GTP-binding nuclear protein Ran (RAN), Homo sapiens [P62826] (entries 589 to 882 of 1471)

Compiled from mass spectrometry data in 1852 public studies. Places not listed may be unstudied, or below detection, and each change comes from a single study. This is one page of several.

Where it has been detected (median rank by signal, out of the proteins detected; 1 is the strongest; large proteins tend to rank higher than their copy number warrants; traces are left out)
NUGC-4 cells — #190 of 2300 (1 study)
cartilage chondrocytes — #220 of 3100 (1 study)
granulosa cells — #260 of 4000 (4 studies, 76 to 790)
cortical organoids — #280 of 4800 (5 studies, 53 to 780)
iPSC-derived cardioids — #280 of 4600 (1 study)
SNU-C5 cells — #360 of 8000 (1 study)
RT-112 cells — #210 of 2600 (2 studies, 100 to 320)
mesangial cells — #340 of 6800 (1 study)
HFE145 cells — #200 of 2400 (1 study)
macrophages — #250 of 3600 (2 studies, 220 to 280)
thyroid gland — #260 of 4000 (3 studies, 110 to 270)
cerebellum — #250 of 3700 (5 studies, 90 to 880)
MSTO-211H spheroids — #79 of 360 (1 study)
dermal microvascular endothelial cells — #340 of 6700 (2 studies, 27 to 650)
Ewing sarcoma xenograft tumors (Homo sapiens with Mus musculus) — #310 of 5600 (1 study)
acute myeloid leukemia cells — #270 of 4300 (1 study)
mesenchymal stem cells — #290 of 4800 (4 studies, 160 to 960)
kidney tubules — #300 of 5000 (1 study)
3D bone model — #240 of 3300 (1 study)
placental villi — #240 of 3200 (1 study)
medial ganglionic eminence — #120 of 760 (1 study)
stratum corneum — #250 of 3500 (1 study)
OKF6/TERT1 cells — #270 of 4100 (1 study)
jejunal enterocytes — #330 of 6200 (1 study)
BeWo b30 cells — #270 of 4000 (1 study)
hepatocyte-like cells — #240 of 3300 (1 study)
aortic valve — #270 of 3800 (1 study)
CA1 region of hippocampus — #320 of 5300 (1 study)
iPSC-derived neuronal cells — #380 of 7600 (1 study)
NB1 cells — #400 of 8300 (2 studies, 43 to 750)
amygdala — #180 of 1700 (1 study)
endometrial stromal cells — #160 of 1300 (1 study)
ovarian clear cell carcinoma cells — #340 of 6100 (1 study)
testis — #270 of 3900 (2 studies, 260 to 280)
monocytes — #240 of 2900 (4 studies, 110 to 430)
pancreatic tumor — #320 of 5100 (4 studies, 170 to 380)
stem cell-derived cerebral organoids — #330 of 5600 (1 study)
WI-38 cells — #220 of 2500 (1 study)
urinary bladder — #250 of 3100 (2 studies, 170 to 330)
endometrium — #280 of 4000 (1 study)
entorhinal cortex — #310 of 4800 (1 study)
HCC827 cells — #300 of 4500 (2 studies, 110 to 500)
cancer-associated fibroblasts — #370 of 6700 (2 studies, 90 to 650)
SU.86.86 cells — #400 of 7900 (1 study)
internal thoracic artery endothelial cells — #250 of 3000 (1 study)
dentate gyrus — #320 of 4900 (1 study)
HEK293T cells (Homo sapiens with Human immunodeficiency virus 2) — #130 of 820 (1 study)
type 2 skeletal muscle fibers — #200 of 1900 (1 study)
exocrine pancreas parenchyma — #230 of 2500 (1 study)
neutrophils — #250 of 2900 (5 studies, 190 to 780)
SF188 cells — #240 of 2800 (1 study)
ReN-derived astrocytes — #220 of 2300 (1 study)
high-grade glioma — #270 of 3500 (2 studies, 220 to 330)
NCI-H1568 cells — #390 of 7200 (1 study)
endothelial cells — #240 of 2700 (2 studies, 58 to 420)
KKU-100 cells — #53 of 130 (1 study)
colon goblet cells — #390 of 6800 (1 study)
hippocampus — #300 of 4100 (4 studies, 260 to 370)
cerebellar cortex — #160 of 1100 (2 studies, 150 to 160)
cerebral cortex — #320 of 4600 (6 studies, 150 to 620)
primary hepatocytes — #330 of 4900 (3 studies, 310 to 500)
dorsal subventricular zone — #130 of 770 (1 study)
CHP-212 cells — #210 of 1900 (1 study)
MOLT-4 cells — #360 of 5600 (2 studies, 73 to 640)
frontal cortex — #280 of 3500 (6 studies, 110 to 930)
A549 cells (Homo sapiens with Human adenovirus C serotype 5) — #360 of 5600 (1 study)
striatum — #140 of 840 (1 study)
adrenal medulla — #240 of 2400 (1 study)
D283 Med cells — #480 of 9600 (1 study)
tumor-associated macrophages — #340 of 4700 (2 studies, 330 to 340)
temporal lobe — #300 of 3800 (1 study)
thoracic aorta — #410 of 6800 (1 study)
lymph node — #220 of 2000 (1 study)
HCCLM3 cells — #380 of 5800 (1 study)
breast cell lines — #240 of 2300 (1 study)
cultured adipocytes — #390 of 6000 (1 study)
MCF7 and T47D cells — #440 of 7400 (1 study)
cerebellar white matter — #150 of 890 (1 study)
sperm — #290 of 3300 (8 studies, middle half 240 to 480)
pericytes — #410 of 6500 (1 study)
monocyte-derived macrophages — #300 of 3400 (11 studies, middle half 220 to 380)
iPSC-derived retinal pigment epithelium — #450 of 7600 (1 study)
SEM cells — #460 of 8100 (1 study)
gastric tumor tissue immune cells — #210 of 1600 (1 study)
sonicate fluid — #220 of 1900 (2 studies, 150 to 300)
iPS cells — #300 of 3400 (5 studies, 35 to 380)
tear fluid — #270 of 2700 (6 studies, 130 to 390)
skin mast cells — #280 of 2900 (1 study)
lymphoblastoid cells — #320 of 3600 (2 studies, 300 to 340)
NUGC cells — #250 of 2200 (1 study)
pancreatic neuroendocrine neoplasm — #440 of 7000 (1 study)
medulla oblongata — #290 of 2900 (1 study)
menstrual blood-derived mesenchymal stem cells — #190 of 1300 (1 study)
colon — #320 of 3500 (10 studies, middle half 210 to 480)
SK-BR-3 cells — #400 of 5600 (3 studies, 120 to 460)
middle temporal gyrus — #300 of 3200 (1 study)
adipose tissue mast cells — #290 of 3000 (1 study)
distal colon — #210 of 1600 (1 study)
A549-hACE2 cells (Homo sapiens with Severe acute respiratory syndrome coronavirus 2) — #440 of 6700 (1 study)
spleen — #310 of 3200 (1 study)
amnion — #250 of 2100 (1 study)
Huh7 cells (Homo sapiens with MERS coronavirus) — #450 of 6900 (1 study)
A549-hACE2 cells — #450 of 6700 (1 study)
meningioma — #180 of 1100 (3 studies, 140 to 380)
BJ fibroblasts — #270 of 2500 (1 study)
esophagus — #290 of 2800 (6 studies, 160 to 530)
TEX cells — #450 of 6800 (1 study)
trophoblast stem cells — #400 of 5200 (2 studies, 19 to 780)
VM-Cub-1 cells — #270 of 2400 (1 study)
coronary artery smooth muscle cells — #340 of 3600 (2 studies, 300 to 380)
giant cell tumor of bone cells — #470 of 7000 (1 study)
intestinal epithelial cell monolayers — #420 of 5500 (1 study)
skin — #240 of 1900 (16 studies, middle half 200 to 480)
pancreatic islets — #380 of 4700 (3 studies, 200 to 870)
HEK293T cells (Homo sapiens with Human immunodeficiency virus 1) — #160 of 800 (1 study)
parietal cortex — #340 of 3700 (1 study)
BPH1 cells — #230 of 1600 (1 study)
dermal interstitial fluid — #200 of 1300 (1 study)
drain fluid — #220 of 1500 (1 study)
anus — #290 of 2600 (1 study)
type 1 skeletal muscle fibers — #250 of 1900 (1 study)
lens — #170 of 880 (2 studies, 130 to 210)
intracellular in epithelial cells (Pseudomonas aeruginosa with Homo sapiens) — #380 of 4200 (1 study)
iPSC-derived cortical neurons — #430 of 5500 (2 studies, 99 to 760)
HepaRG cells — #270 of 2200 (3 studies, 160 to 340)
mural thrombus — #240 of 1700 (1 study)
proximal colon — #230 of 1600 (1 study)
cancer cell lines — #490 of 6900 (2 studies, 390 to 590)
RC-K8 cells — #520 of 7800 (1 study)
QH cells — #350 of 3500 (1 study)
subplate — #170 of 830 (1 study)
pericytes (Homo sapiens with Human immunodeficiency virus 1 with Severe acute respiratory syndrome coronavirus 2) — #480 of 6500 (1 study)
iPSC-derived neural cells — #540 of 8300 (1 study)
monocyte-derived dendritic cells — #280 of 2100 (1 study)
sensorimotor cortex — #340 of 3200 (1 study)
iPSC-derived astrocytes (Homo sapiens with JC polyomavirus) — #520 of 7600 (1 study)
upper respiratory tract swabs (Homo sapiens with Severe acute respiratory syndrome coronavirus 2) — #210 of 1200 (1 study)
hepatic stellate cells — #480 of 6400 (1 study)
pericytes (Homo sapiens with Severe acute respiratory syndrome coronavirus 2) — #480 of 6500 (1 study)
JJN-3 cells — #560 of 8400 (1 study)
honeycomb cyst airway — #360 of 3500 (1 study)
lung airway cells — #240 of 1500 (1 study)
KMS-34 cells — #420 of 4700 (1 study)
prostate — #310 of 2500 (5 studies, 190 to 860)
cultured breast cell line — #520 of 6900 (1 study)
colon mucosa — #380 of 3700 (4 studies, 220 to 460)
OCI-Ly1 cells — #570 of 7900 (1 study)
HFFF2 cells (Homo sapiens with Human betaherpesvirus 5) — #530 of 6800 (1 study)
circulating osteoprogenitor cells — #340 of 2900 (1 study)
pancreatic tumor epithelium — #360 of 3200 (1 study)
midbrain organoids — #430 of 4400 (2 studies, 170 to 680)
esophageal epithelium — #320 of 2500 (1 study)
epidermis — #280 of 1900 (5 studies, 100 to 1200)
thrombus — #280 of 1800 (2 studies, 210 to 340)
SW1710 cells — #330 of 2500 (1 study)
spinal cord — #190 of 820 (1 study)
synovial fibroblasts — #310 of 2200 (3 studies, 200 to 990)
breast lobules — #200 of 900 (1 study)
Patu-T cells — #360 of 2800 (1 study)
tumor — #540 of 6200 (1 study)
prostate tumor xenograft — #260 of 1500 (1 study)
HFFF-TERT fibroblasts (Homo sapiens with Vaccinia virus) — #570 of 6900 (2 studies, 340 to 800)
skeletal muscle interstitial fluid — #130 of 380 (1 study)
1BR3-hTERT cells — #590 of 7400 (1 study)
kidney tubular epithelial cells — #660 of 9200 (1 study)
gingiva — #270 of 1400 (1 study)
HFFF-TERT fibroblasts (Homo sapiens with human cytomegalovirus) — #530 of 5800 (1 study)
occipital cortex — #440 of 3800 (1 study)
platelets — #390 of 3100 (7 studies, 160 to 640)
embryoid bodies — #600 of 7200 (1 study)
nasal secretions — #260 of 1400 (1 study)
substantia nigra — #400 of 3200 (4 studies, 210 to 620)
dorsolateral prefrontal cortex — #380 of 2800 (1 study)
colon submucosa/wall — #390 of 3000 (1 study)
terminal ileum — #280 of 1500 (1 study)
metastatic tumor — #320 of 2100 (1 study)
ARPE-19 cells — #580 of 6600 (2 studies, 69 to 1100)
adrenal gland — #570 of 6300 (3 studies, 440 to 600)
liver — #490 of 4700 (21 studies, middle half 410 to 610)
embryo — #250 of 1200 (1 study)
HFFF-TERT fibroblasts — #600 of 6900 (2 studies, 330 to 880)
skull — #470 of 4200 (2 studies, 190 to 750)
femoral artery — #440 of 3600 (1 study)
interventricular septum — #540 of 5400 (1 study)
temporal cortex — #510 of 4800 (2 studies, 430 to 590)
SNU-475 cells — #240 of 1000 (1 study)
luminal progenitor cells — #560 of 5800 (1 study)
pancreatic stroma — #330 of 2000 (1 study)
skeletal muscle myotubes — #440 of 3400 (2 studies, 180 to 690)
retinal pigment epithelium — #630 of 7100 (1 study)
small airway — #380 of 2600 (1 study)
saliva (microbial community with Homo sapiens) — #250 of 1100 (1 study)
lung — #420 of 3100 (11 studies, middle half 210 to 490)
astrocytes (Homo sapiens with Severe acute respiratory syndrome coronavirus 2) — #580 of 5600 (1 study)
kidney — #420 of 3000 (9 studies, middle half 270 to 820)
fibroblastic foci — #350 of 2000 (2 studies, 330 to 370)
synovial membrane — #660 of 7000 (1 study)
thyroid — #350 of 1900 (3 studies, 230 to 670)
kidney cortex — #450 of 3100 (3 studies, 64 to 460)
differentiated neural progenitor cells — #620 of 5900 (1 study)
left ventricle — #570 of 5000 (5 studies, 330 to 620)
temporal artery — #520 of 4200 (1 study)
LM2 cells — #700 of 7400 (1 study)
pancreas — #490 of 3600 (6 studies, 190 to 550)
blood platelets — #420 of 2600 (4 studies, 260 to 990)
carotid atherosclerotic plaque — #450 of 3000 (2 studies, 360 to 550)
amniotic fluid cells — #350 of 1800 (3 studies, 82 to 920)
follicular fluid — #260 of 980 (1 study)
decidua — #360 of 1900 (1 study)
bone marrow stromal stem cells — #510 of 3700 (1 study)
meninges — #440 of 2800 (2 studies, 390 to 500)
semen — #300 of 1300 (2 studies, 160 to 440)
skeletal muscle — #390 of 2100 (17 studies, middle half 330 to 440)
MCF7-TR cells — #310 of 1300 (1 study)
infrarenal aorta — #420 of 2300 (1 study)
brown adipocytes — #480 of 3100 (1 study)
left atrium — #630 of 5300 (1 study)
left ventricle myocardium — #450 of 2700 (3 studies, 320 to 460)
ocular surface — #350 of 1600 (1 study)
peritoneum — #160 of 320 (1 study)
seminal vesicle — #370 of 1800 (1 study)
fibroblasts (Homo sapiens with Human betaherpesvirus 5) — #730 of 6900 (1 study)
tear fluid and conjunctival cells — #290 of 1100 (1 study)
pancreatic tumor stroma — #390 of 1900 (1 study)
hepatocyte spheroids — #510 of 3200 (3 studies, 460 to 520)
astrocytes (Homo sapiens with Human immunodeficiency virus 1 with Severe acute respiratory syndrome coronavirus 2) — #670 of 5600 (1 study)
HFFF2 cells — #740 of 6700 (1 study)
proximal tubular epithelial cells — #720 of 6400 (1 study)
KBM-7 cells — #790 of 7500 (1 study)
craniopharyngioma — #550 of 3600 (1 study)
uterine fluid — #450 of 2400 (1 study)
GSC456 glioblastoma stem cells — #770 of 7000 (1 study)
kidney stone — #180 of 400 (1 study)
liver microtissues — #340 of 1300 (1 study)
subcutaneous adipose tissue — #520 of 3100 (4 studies, 240 to 610)
BT-549 cells — #720 of 5900 (4 studies, 120 to 970)
glomerulus — #380 of 1600 (6 studies, 220 to 450)
fibroblasts (Homo sapiens with Murine respirovirus) — #810 of 7300 (1 study)
lung alveoli — #390 of 1700 (1 study)
white matter — #420 of 2000 (6 studies, 200 to 940)
B cells — #510 of 2900 (3 studies, 98 to 1200)
endometrial organoids — #310 of 1100 (1 study)
cervical squamous cell carcinoma cells — #760 of 6300 (1 study)
myocardium — #510 of 2800 (1 study)
hCMEC/D3 cells — #710 of 5500 (2 studies, 72 to 1400)
bile duct — #500 of 2800 (2 studies, 270 to 740)
sural nerve — #290 of 920 (1 study)
blood serum — #300 of 980 (2 studies, 290 to 310)
Hs 578T cells — #730 of 5600 (2 studies, 510 to 950)
osteoblasts — #810 of 7100 (1 study)
oocytes — #420 of 1900 (1 study)
THP-1 macrophages (Homo sapiens with Vaccinia virus) — #820 of 7200 (1 study)
leukocytes — #290 of 880 (1 study)
NCM460 cells — #360 of 1300 (1 study)
mature scar — #370 of 1400 (1 study)
vertebral bone — #190 of 360 (1 study)
urothelial tumoroids — #610 of 3800 (1 study)
Tig120 fibroblasts — #580 of 3500 (1 study)
heart — #530 of 2800 (5 studies, 320 to 740)
prefrontal cortex — #400 of 1600 (3 studies, 150 to 710)
adipocytes — #620 of 3700 (2 studies, 470 to 760)
lymph node perfusate — #390 of 1500 (1 study)
cartilage — #260 of 620 (1 study)
right atrium — #740 of 5200 (2 studies, 580 to 900)
premotor cortex — #620 of 3700 (1 study)
hair shaft — #220 of 440 (2 studies, 190 to 240)
heart left ventricle — #580 of 3100 (5 studies, 460 to 940)
lung fibroblasts on scaffold — #210 of 390 (1 study)
HBLAK cells — #510 of 2400 (1 study)
occipital artery — #680 of 4200 (1 study)
saliva — #300 of 810 (8 studies, middle half 280 to 390)
right ventricle myocardium — #540 of 2600 (1 study)
maternal-fetal contact region — #370 of 1200 (1 study)
epithelium overlying fibroblastic foci — #540 of 2500 (1 study)
ileum — #640 of 3500 (1 study)
naive pluripotent stem cells — #700 of 4300 (1 study)
motor cortex — #600 of 3000 (1 study)
intestinal organoids — #380 of 1200 (2 studies, 110 to 650)
gastric tumor tissue — #420 of 1500 (1 study)
myospheres — #550 of 2500 (1 study)
intestine — #540 of 2400 (2 studies, 490 to 580)
MDA-MB-435 cells — #500 of 2000 (1 study)
appendix — #500 of 2000 (1 study)
valve interstitial cells — #970 of 7600 (1 study)
bronchoalveolar lavage fluid — #490 of 1900 (4 studies, 340 to 940)
metastatic pancreatic ductal adenocarcinoma tumor — #930 of 7000 (1 study)
abdominal aorta — #280 of 600 (1 study)
cervix — #240 of 460 (1 study)
gastric tumor stroma — #440 of 1500 (1 study)
skeletal muscle fibers — #520 of 2200 (7 studies, 220 to 1000)
glomeruli — #320 of 790 (5 studies, 140 to 420)
dermis — #490 of 1800 (2 studies, 460 to 510)
nasal mucosa — #570 of 2400 (2 studies, 370 to 770)
alveoli — #430 of 1400 (1 study)